hh2a (Histone H2A) in Neurospora crassa [Q8X132]

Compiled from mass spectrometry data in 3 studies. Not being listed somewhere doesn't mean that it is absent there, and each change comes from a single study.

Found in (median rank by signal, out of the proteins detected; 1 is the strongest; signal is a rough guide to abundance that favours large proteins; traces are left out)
cultured cells; rank 420 of 3200 (2 studies, 210 to 630)
conidia; rank 530 of 3600 (1 study)
mycelium; rank 630 of 3600 (1 study)